# Phosphatase activator (RHTO_04663) in Rhodotorula toruloides [M7XKS3]

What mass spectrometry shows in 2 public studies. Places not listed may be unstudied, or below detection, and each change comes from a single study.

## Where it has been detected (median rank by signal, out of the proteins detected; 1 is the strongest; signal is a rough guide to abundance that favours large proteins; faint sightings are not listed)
- cultured cells  no. 1400 of 3000 (2 studies, 1200 to 1600)

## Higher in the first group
- 120 h stationary phase vs 48 h exponential phase [Rhodotorula toruloides cells grown on xylose in batch bioreactors]: 1.9-fold (n=3)
- 168 h late stationary phase vs 48 h exponential phase [Rhodotorula toruloides cells grown on xylose in batch bioreactors]: 2.2-fold (n=3)

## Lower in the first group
- adapted strain with 20 mmol/L H2O2 (171 h) vs parental strain without H2O2 (168 h), both in late stationary phase [Rhodotorula toruloides cells grown on xylose in batch bioreactors]: 1.5-fold (n=3)